# Proteome of astrocytes sorted from 15-month-old mouse brain after sham surgery (1 to 249 of 6227)

Astrocytes were sorted from the operated-side hemisphere of middle-aged male C57BL/6 mice using the astrocyte surface marker ACSA-2, after enzymatic dissociation of the brain and removal of myelin and red cells. The mice had received a sham operation, a scalp incision without craniectomy or impact, as the control for a controlled cortical impact injury model.

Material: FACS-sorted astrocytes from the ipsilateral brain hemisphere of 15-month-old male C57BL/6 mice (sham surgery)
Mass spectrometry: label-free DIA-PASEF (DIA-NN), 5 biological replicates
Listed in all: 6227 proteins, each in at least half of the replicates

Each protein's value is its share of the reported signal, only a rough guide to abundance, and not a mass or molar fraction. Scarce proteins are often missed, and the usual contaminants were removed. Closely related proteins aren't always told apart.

1. Ckb (Creatine kinase B-type); 4.4%
2. H2bc21 (Histone H2B type 2-E); 1%
3. Actb (Actin, cytoplasmic 1); 0.96%
4. H2ac20/Hist2h2aa1 (Histone H2A type 2-C); 0.89%
5. Glud1 (Glutamate dehydrogenase 1, mitochondrial); 0.81%
6. H4c1 (Histone H4); 0.76%
7. Cs (Citrate synthase, mitochondrial); 0.69%
8. Aldoc (Fructose-bisphosphate aldolase C); 0.69%
9. Atp5f1b (ATP synthase F(1) complex catalytic subunit beta, mitochondrial); 0.68%
10. Glul (Glutamine synthetase); 0.62%
11. Hspe1 (10 kDa heat shock protein, mitochondrial); 0.61%
12. Aco2 (Aconitate hydratase, mitochondrial); 0.6%
13. Hnrnpa2b1 (Heterogeneous nuclear ribonucleoproteins A2/B1); 0.58%
14. Atp1a2 (Sodium/potassium-transporting ATPase subunit alpha-2); 0.56%
15. H2bc7/H2bc9/H2bc4 (Histone H2B type 1-F/J/L); 0.54%
16. Calm3 (Calmodulin-3); 0.53%
17. Gstm1 (Glutathione S-transferase Mu 1); 0.51%
18. Tuba4a (Tubulin alpha-4A chain); 0.49%
19. Atp5f1a (ATP synthase F(1) complex subunit alpha, mitochondrial); 0.49%
20. Tubb3 (Tubulin beta-3 chain); 0.49%
21. Tubb4b (Tubulin beta-4B chain); 0.48%
22. Ubb/Ubc/Rps27a/… (Polyubiquitin-B); 0.46%
23. Prdx6 (Peroxiredoxin-6); 0.46%
24. Dbi (Acyl-CoA-binding protein); 0.46%
25. H1-4 (Histone H1.4); 0.46%
26. Ppia (Peptidyl-prolyl cis-trans isomerase A); 0.45%
27. Gapdh (Glyceraldehyde-3-phosphate dehydrogenase); 0.45%
28. Prdx1 (Peroxiredoxin-1); 0.42%
29. Mdh2 (Malate dehydrogenase, mitochondrial); 0.4%
30. Cox5b (Cytochrome c oxidase subunit 5B, mitochondrial); 0.4%
31. Slc1a2 (Excitatory amino acid transporter 2); 0.38%
32. Gnao1 (Guanine nucleotide-binding protein G(o) subunit alpha); 0.38%
33. Mtatp8 (ATP synthase F(0) complex subunit 8); 0.37%
34. Tuba1a (Tubulin alpha-1A chain); 0.37%
35. Atp1b2 (Sodium/potassium-transporting ATPase subunit beta-2); 0.35%
36. Ndrg2 (Protein NDRG2); 0.35%
37. Prdx5 (Peroxiredoxin-5, mitochondrial); 0.34%
38. Atp5me (ATP synthase F(0) complex subunit e, mitochondrial); 0.33%
39. Gfap (Glial fibrillary acidic protein); 0.33%
40. Aldh2 (Aldehyde dehydrogenase, mitochondrial); 0.33%
41. Ctsd (Cathepsin D); 0.32%
42. Slc6a11 (Sodium- and chloride-dependent GABA transporter 3); 0.32%
43. Abat (4-aminobutyrate aminotransferase, mitochondrial); 0.32%
44. Hspa8 (Heat shock cognate 71 kDa protein); 0.32%
45. Eno1 (Alpha-enolase); 0.32%
46. Atp5pf (ATP synthase peripheral stalk subunit F6, mitochondrial); 0.32%
47. Canx (Calnexin); 0.31%
48. Atp5pd (ATP synthase peripheral stalk subunit d, mitochondrial); 0.3%
49. Cox5a (Cytochrome c oxidase subunit 5A, mitochondrial); 0.3%
50. Prdx4 (Peroxiredoxin-4); 0.3%
51. Ndufa4 (Cytochrome c oxidase subunit NDUFA4); 0.28%
52. Sod2 (Superoxide dismutase [Mn], mitochondrial); 0.28%
53. Vim (Vimentin); 0.27%
54. Tst (Thiosulfate sulfurtransferase); 0.27%
55. Crocc (Rootletin); 0.27%
56. Rplp2 (Large ribosomal subunit protein P2); 0.27%
57. Acaa2 (3-ketoacyl-CoA thiolase, mitochondrial); 0.27%
58. Plp1 (Myelin proteolipid protein); 0.27%
59. Dpysl2 (Dihydropyrimidinase-related protein 2); 0.26%
60. Serpinb1a (Leukocyte elastase inhibitor A); 0.26%
61. Ldhb (L-lactate dehydrogenase B chain); 0.26%
62. Aldh6a1 (Methylmalonate-semialdehyde/malonate-semialdehyde dehydrogenase [acylating], mitochondrial); 0.26%
63. Vdac2 (Non-selective voltage-gated ion channel VDAC2); 0.26%
64. Prdx2 (Peroxiredoxin-2); 0.25%
65. Ywhae (14-3-3 protein epsilon); 0.25%
66. Hsp90aa1 (Heat shock protein HSP 90-alpha); 0.24%
67. Pkm (Pyruvate kinase PKM); 0.24%
68. Ywhaz (14-3-3 protein zeta/delta); 0.23%
69. Atp1b1 (Sodium/potassium-transporting ATPase subunit beta-1); 0.22%
70. Eef1a1 (Elongation factor 1-alpha 1); 0.22%
71. Uqcrc1 (Cytochrome b-c1 complex subunit 1, mitochondrial); 0.22%
72. Atp5mk (ATP synthase F(0) complex subunit k, mitochondrial); 0.21%
73. Hspa9 (Stress-70 protein, mitochondrial); 0.21%
74. Sod1 (Superoxide dismutase [Cu-Zn]); 0.21%
75. Ca2 (Carbonic anhydrase 2); 0.21%
76. Pygb (Glycogen phosphorylase, brain form); 0.21%
77. Hspd1 (60 kDa heat shock protein, mitochondrial); 0.21%
78. Ssrp1 (FACT complex subunit SSRP1); 0.2%
79. Cfl1 (Cofilin-1); 0.2%
80. Acat1 (Acetyl-CoA acetyltransferase, mitochondrial); 0.2%
81. Slc6a6 (Sodium- and chloride-dependent taurine transporter); 0.2%
82. Acadl (Long-chain specific acyl-CoA dehydrogenase, mitochondrial); 0.19%
83. Mtco2 (Cytochrome c oxidase subunit 2); 0.19%
84. Cox4i1 (Cytochrome c oxidase subunit 4 isoform 1, mitochondrial); 0.19%
85. Vdac1 (Non-selective voltage-gated ion channel VDAC1); 0.19%
86. Aldh5a1 (Succinate-semialdehyde dehydrogenase, mitochondrial); 0.18%
87. H1-0 (Histone H1.0); 0.18%
88. Hnrnpa1 (Heterogeneous nuclear ribonucleoprotein A1); 0.18%
89. Ywhag (14-3-3 protein gamma); 0.18%
90. Slc25a4 (ADP/ATP translocase 1); 0.18%
91. Hadhb (Trifunctional enzyme subunit beta, mitochondrial); 0.18%
92. Arhgdia (Rho GDP-dissociation inhibitor 1); 0.18%
93. Cnp (2',3'-cyclic-nucleotide 3'-phosphodiesterase); 0.18%
94. Tpi1 (Triosephosphate isomerase); 0.17%
95. Prdx3 (Thioredoxin-dependent peroxide reductase, mitochondrial); 0.17%
96. Mdh1 (Malate dehydrogenase, cytoplasmic); 0.17%
97. Tubb4a (Tubulin beta-4A chain); 0.17%
98. Aldoa (Fructose-bisphosphate aldolase A); 0.17%
99. Hsp90b1 (Endoplasmin); 0.17%
100. Cox7a2 (Cytochrome c oxidase subunit 7A2, mitochondrial); 0.17%
101. Ndufb3 (NADH dehydrogenase [ubiquinone] 1 beta subcomplex subunit 3); 0.16%
102. Etfb (Electron transfer flavoprotein subunit beta); 0.16%
103. Apoe (Apolipoprotein E); 0.16%
104. Slc3a2 (Amino acid transporter heavy chain SLC3A2); 0.16%
105. Aldh7a1 (Alpha-aminoadipic semialdehyde dehydrogenase); 0.16%
106. Sfpq (Splicing factor, proline- and glutamine-rich); 0.16%
107. Cox6c (Cytochrome c oxidase subunit 6C); 0.16%
108. Idh2 (Isocitrate dehydrogenase [NADP], mitochondrial); 0.16%
109. Gstm5 (Glutathione S-transferase Mu 5); 0.16%
110. Sdhb (Succinate dehydrogenase [ubiquinone] iron-sulfur subunit, mitochondrial); 0.16%
111. Hsp90ab1 (Heat shock protein HSP 90-beta); 0.16%
112. Etfa (Electron transfer flavoprotein subunit alpha, mitochondrial); 0.16%
113. H1-3 (Histone H1.3); 0.15%
114. Calr (Calreticulin); 0.15%
115. Rab15 (Ras-related protein Rab-15); 0.15%
116. Anxa5 (Annexin A5); 0.15%
117. Slc25a3 (Solute carrier family 25 member 3); 0.15%
118. Scp2 (Sterol carrier protein 2); 0.15%
119. Asrgl1 (Isoaspartyl peptidase/L-asparaginase); 0.15%
120. Mif (Macrophage migration inhibitory factor); 0.15%
121. Txn (Thioredoxin); 0.15%
122. Decr1 (2,4-dienoyl-CoA reductase [(3E)-enoyl-CoA-producing], mitochondrial); 0.15%
123. Lmnb2 (Lamin-B2); 0.15%
124. Gng12 (Guanine nucleotide-binding protein G(I)/G(S)/G(O) subunit gamma-12); 0.15%
125. Gatd3 (Glutamine amidotransferase-like class 1 domain-containing protein 3, mitochondrial); 0.14%
126. Gnb2 (Guanine nucleotide-binding protein G(I)/G(S)/G(T) subunit beta-2); 0.14%
127. Rab10 (Ras-related protein Rab-10); 0.14%
128. Phgdh (D-3-phosphoglycerate dehydrogenase); 0.14%
129. Idh3a (Isocitrate dehydrogenase [NAD] subunit alpha, mitochondrial); 0.14%
130. Pgk1 (Phosphoglycerate kinase 1); 0.14%
131. Uqcrb (Cytochrome b-c1 complex subunit 7); 0.14%
132. Uqcrc2 (Cytochrome b-c1 complex subunit 2, mitochondrial); 0.14%
133. Sfxn5 (Sideroflexin-5); 0.14%
134. Gnb1 (Guanine nucleotide-binding protein G(I)/G(S)/G(T) subunit beta-1); 0.14%
135. Ndufa13 (NADH dehydrogenase [ubiquinone] 1 alpha subcomplex subunit 13); 0.14%
136. Atp5f1d (ATP synthase F(1) complex subunit delta, mitochondrial); 0.14%
137. Prxl2a (Peroxiredoxin-like 2A); 0.14%
138. Pebp1 (Phosphatidylethanolamine-binding protein 1); 0.13%
139. Qdpr (Dihydropteridine reductase); 0.13%
140. Lmna (Prelamin-A/C); 0.13%
141. Gstp1 (Glutathione S-transferase P 1); 0.13%
142. Pigs (GPI-anchor transamidase component PIGS); 0.13%
143. Oat (Ornithine aminotransferase, mitochondrial); 0.13%
144. Csrp1 (Cysteine and glycine-rich protein 1); 0.13%
145. S100b (Protein S100-B); 0.13%
146. Psat1 (Phosphoserine aminotransferase); 0.13%
147. Trap1 (Heat shock protein 75 kDa, mitochondrial); 0.13%
148. Oxct1 (Succinyl-CoA:3-ketoacid coenzyme A transferase 1, mitochondrial); 0.13%
149. Tra2b (Transformer-2 protein homolog beta); 0.13%
150. Pdhb (Pyruvate dehydrogenase E1 component subunit beta, mitochondrial); 0.13%
151. Psap (Prosaposin); 0.13%
152. Ndufa2 (NADH dehydrogenase [ubiquinone] 1 alpha subcomplex subunit 2); 0.13%
153. Pgam1 (Phosphoglycerate mutase 1); 0.13%
154. Pcyt1a (Choline-phosphate cytidylyltransferase A); 0.12%
155. Suclg2 (Succinate--CoA ligase [GDP-forming] subunit beta, mitochondrial); 0.12%
156. Hnrnpk (Heterogeneous nuclear ribonucleoprotein K); 0.12%
157. Cst3 (Cystatin-C); 0.12%
158. Naca (Nascent polypeptide-associated complex subunit alpha, muscle-specific form); 0.12%
159. Gpd2 (Glycerol-3-phosphate dehydrogenase, mitochondrial); 0.12%
160. Pdha1 (Pyruvate dehydrogenase E1 component subunit alpha, somatic form, mitochondrial); 0.12%
161. Ndufs5 (NADH dehydrogenase [ubiquinone] iron-sulfur protein 5); 0.12%
162. Atp4a (Potassium-transporting ATPase alpha chain 1); 0.12%
163. Eci1 (Enoyl-CoA delta isomerase 1, mitochondrial); 0.12%
164. Dld (Dihydrolipoyl dehydrogenase, mitochondrial); 0.12%
165. S100a13 (Protein S100-A13); 0.12%
166. Slc25a18 (Mitochondrial glutamate carrier 2); 0.12%
167. Rbmx (RNA-binding motif protein, X chromosome); 0.12%
168. Acadm (Medium-chain specific acyl-CoA dehydrogenase, mitochondrial); 0.12%
169. Hnrnpd (Heterogeneous nuclear ribonucleoprotein D0); 0.12%
170. Hspa5 (Endoplasmic reticulum chaperone BiP); 0.12%
171. Tppp3 (Tubulin polymerization-promoting protein family member 3); 0.12%
172. Rcn2 (Reticulocalbin-2); 0.12%
173. Nipsnap2 (Protein NipSnap homolog 2); 0.12%
174. Tubb6 (Tubulin beta-6 chain); 0.11%
175. Hnrnpl (Heterogeneous nuclear ribonucleoprotein L); 0.11%
176. Hint1 (Adenosine 5'-monophosphoramidase HINT1); 0.11%
177. Slc1a3 (Excitatory amino acid transporter 1); 0.11%
178. Uqcr10 (Cytochrome b-c1 complex subunit 9); 0.11%
179. Gdi2 (Rab GDP dissociation inhibitor beta); 0.11%
180. Nif3l1 (NIF3-like protein 1); 0.11%
181. Atp5f1c (ATP synthase F(1) complex subunit gamma, mitochondrial); 0.11%
182. Slc25a5 (ADP/ATP translocase 2); 0.11%
183. Tpp1 (Tripeptidyl-peptidase 1); 0.1%
184. Ddx17 (Probable ATP-dependent RNA helicase DDX17); 0.1%
185. Ddah1 (N(G),N(G)-dimethylarginine dimethylaminohydrolase 1); 0.1%
186. Timm13 (Mitochondrial import inner membrane translocase subunit Tim13); 0.1%
187. Pc (Pyruvate carboxylase, mitochondrial); 0.1%
188. Erh (Enhancer of rudimentary homolog); 0.1%
189. Snrpd3 (Small nuclear ribonucleoprotein Sm D3); 0.1%
190. Hnrnph1 (Heterogeneous nuclear ribonucleoprotein H); 0.1%
191. Crym (Ketimine reductase mu-crystallin); 0.1%
192. Atp5pb (ATP synthase peripheral stalk subunit b, mitochondrial); 0.1%
193. Rpsa (Small ribosomal subunit protein uS2); 0.098%
194. Tmsb4x (Thymosin beta-4); 0.098%
195. Pfn2 (Profilin-2); 0.097%
196. Rab5b (Ras-related protein Rab-5B); 0.096%
197. Hnrnpm (Heterogeneous nuclear ribonucleoprotein M); 0.096%
198. Uqcrfs1 (Cytochrome b-c1 complex subunit Rieske, mitochondrial); 0.095%
199. Hadha (Trifunctional enzyme subunit alpha, mitochondrial); 0.094%
200. Ppt1 (Palmitoyl-protein thioesterase 1); 0.093%
201. Cyb5a (Cytochrome b5); 0.093%
202. Pon2 (Serum paraoxonase/arylesterase 2); 0.093%
203. Myl6 (Myosin light polypeptide 6); 0.093%
204. Ezr (Ezrin); 0.092%
205. Epb41l2 (Band 4.1-like protein 2); 0.092%
206. Ndufs1 (NADH-ubiquinone oxidoreductase 75 kDa subunit, mitochondrial); 0.092%
207. Ak1 (Adenylate kinase isoenzyme 1); 0.091%
208. P4hb (Protein disulfide-isomerase); 0.091%
209. Hnrnpu (Heterogeneous nuclear ribonucleoprotein U); 0.091%
210. Ndufs3 (NADH dehydrogenase [ubiquinone] iron-sulfur protein 3, mitochondrial); 0.091%
211. Hnrnpdl (Heterogeneous nuclear ribonucleoprotein D-like); 0.09%
212. Tkt (Transketolase); 0.09%
213. Ndufb10 (NADH dehydrogenase [ubiquinone] 1 beta subcomplex subunit 10); 0.09%
214. Maoa (Amine oxidase [flavin-containing] A); 0.089%
215. Mthfd1 (C-1-tetrahydrofolate synthase, cytoplasmic); 0.089%
216. Srsf3 (Serine/arginine-rich splicing factor 3); 0.089%
217. Pdia3 (Protein disulfide-isomerase A3); 0.089%
218. Hnrnph3 (Heterogeneous nuclear ribonucleoprotein H3); 0.089%
219. Sdha (Succinate dehydrogenase [ubiquinone] flavoprotein subunit, mitochondrial); 0.088%
220. Acsf2 (Medium-chain acyl-CoA ligase ACSF2, mitochondrial); 0.088%
221. Efhd2 (EF-hand domain-containing protein D2); 0.088%
222. Nono (Non-POU domain-containing octamer-binding protein); 0.087%
223. Fkbp2 (Peptidyl-prolyl cis-trans isomerase FKBP2); 0.087%
224. Cisd1 (CDGSH iron-sulfur domain-containing protein 1); 0.086%
225. Banf1 (Barrier-to-autointegration factor); 0.086%
226. Acsl6 (Long-chain-fatty-acid--CoA ligase 6); 0.086%
227. Suclg1 (Succinate--CoA ligase [ADP/GDP-forming] subunit alpha, mitochondrial); 0.085%
228. C1qbp (Complement component 1 Q subcomponent-binding protein, mitochondrial); 0.085%
229. Hnrnpa3 (Heterogeneous nuclear ribonucleoprotein A3); 0.085%
230. Rab11b (Ras-related protein Rab-11B); 0.084%
231. Ivd (Isovaleryl-CoA dehydrogenase, mitochondrial); 0.083%
232. Ddt (D-dopachrome decarboxylase); 0.082%
233. Ndufb5 (NADH dehydrogenase [ubiquinone] 1 beta subcomplex subunit 5, mitochondrial); 0.082%
234. Ak3 (GTP:AMP phosphotransferase AK3, mitochondrial); 0.082%
235. Cox7c (Cytochrome c oxidase subunit 7C, mitochondrial); 0.081%
236. Gng5 (Guanine nucleotide-binding protein G(I)/G(S)/G(O) subunit gamma-5); 0.081%
237. Macroh2a1 (Core histone macro-H2A.1); 0.081%
238. Npm1 (Nucleophosmin); 0.081%
239. Sptan1 (Spectrin alpha chain, non-erythrocytic 1); 0.08%
240. Immt (MICOS complex subunit Mic60); 0.08%
241. Ahcyl1 (S-adenosylhomocysteine hydrolase-like protein 1); 0.08%
242. Aldh1l1 (Cytosolic 10-formyltetrahydrofolate dehydrogenase); 0.08%
243. Lmnb1 (Lamin-B1); 0.079%
244. Atp5mf (ATP synthase F(0) complex subunit f, mitochondrial); 0.079%
245. Eef1d (Elongation factor 1-delta); 0.078%
246. Psmc1 (26S proteasome regulatory subunit 4); 0.078%
247. Rab6a (Ras-related protein Rab-6A); 0.077%
248. Ndufb4 (NADH dehydrogenase [ubiquinone] 1 beta subcomplex subunit 4); 0.077%
249. Dlat (Dihydrolipoyllysine-residue acetyltransferase component of pyruvate dehydrogenase complex, mitochondrial); 0.077%

Creatine kinase B leads the list. Many astrocyte hallmarks rank high: glutamine synthetase, the glutamate transporter GLT-1 (Slc1a2), the GABA transporter GAT-3, the Na/K-ATPase alpha-2 and beta-2 subunits, aldolase C, NDRG2 and GFAP, along with mitochondrial enzymes such as glutamate dehydrogenase and citrate synthase. The neuronal tubulin beta-3 is also abundant, so some material from other brain cells may have carried through the sort.